# PPT1 Phosphoenolpyruvate/phosphate translocator 1, chloroplastic in Arabidopsis thaliana [Q8RXN3]

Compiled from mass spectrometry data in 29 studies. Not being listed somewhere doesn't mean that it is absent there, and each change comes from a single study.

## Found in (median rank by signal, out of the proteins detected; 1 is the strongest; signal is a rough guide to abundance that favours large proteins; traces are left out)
shoot | no. 960 of 5200 (4 studies, 750 to 1800)
seed | no. 1300 of 7800 (1 study)
root | no. 1200 of 5700 (6 studies, 680 to 3200)
seedling | no. 1200 of 4800 (8 studies, middle half 770 to 1800)
leaf | no. 1300 of 3100 (3 studies, 1100 to 1900)
rosette | no. 1700 of 4600 (2 studies, 980 to 2500)
whole plant | no. 2100 of 4800 (4 studies, 1400 to 3700)

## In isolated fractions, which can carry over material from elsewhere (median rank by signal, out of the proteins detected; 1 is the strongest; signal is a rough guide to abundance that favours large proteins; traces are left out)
root, plasma membrane | no. 390 of 4800 (1 study)
leaf, membranes | no. 380 of 1500 (1 study)
seed, polysomes | no. 720 of 5300 (1 study)
inflorescence, nuclei-enriched extract | no. 700 of 3200 (1 study)
chloroplasts | no. 820 of 3700 (1 study)
seed, monosomes | no. 1100 of 6300 (1 study)

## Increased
Cvi-0 vs Col-0, imbibed seeds, polysomal fraction [seeds of Arabidopsis thaliana accession Cvi-0 vs seeds of Arabidopsis thaliana accession Col-0]: 2.6× (n=3)
72 h white light vs 0 h (etiolated) [whole seedlings of Arabidopsis thaliana Col-0 grown 3 days in the dark]: 2.1× (n=3)
96 h white light vs 0 h (etiolated) [whole seedlings of Arabidopsis thaliana Col-0 grown 3 days in the dark]: 1.9× (n=3)

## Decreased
imbibed (48 h) vs after-ripened seeds, monosomal fraction [seeds of Arabidopsis thaliana accession Cvi-0]: 2× (n=3)
carbon starvation vs control with carbon [Arabidopsis thaliana Col-0 plants]: 1.5× (n=4)
carbon starvation vs control with carbon, in atg5 knockout [Arabidopsis thaliana plants]: 1.6× (n=4)
carbon starvation vs control with carbon, in atg7 knockout [Arabidopsis thaliana plants]: 2× (n=4)
carbon starvation vs control with carbon, in atg8 nine-gene mutant [Arabidopsis thaliana plants]: 2× (n=4)

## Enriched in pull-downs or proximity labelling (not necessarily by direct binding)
SWP73B-YFP pull-down vs YFP-only control [anti-GFP pull-downs from three-week-old Arabidopsis thaliana plants]: quantified only in SWP73B bait (n=6)